== Cricetulus griseus I79_013076 – E3 ubiquitin-protein ligase TRIM33 [G3HQH5] ==

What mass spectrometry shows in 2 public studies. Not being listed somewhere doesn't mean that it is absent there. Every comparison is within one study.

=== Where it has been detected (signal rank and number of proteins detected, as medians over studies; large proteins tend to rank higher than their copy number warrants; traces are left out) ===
• CHO-K1GS cells	rank 2100 of 4700 (1 study)
• CHO-K1 cells	rank 2700 of 5000 (2 studies, 2200 to 3200)

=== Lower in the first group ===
• stationary phase (168 h) vs exponential growth phase (96 h) — non-antibody-producing CHO-K1GS cells grown in shake-flask culture — 1.6× (n=4)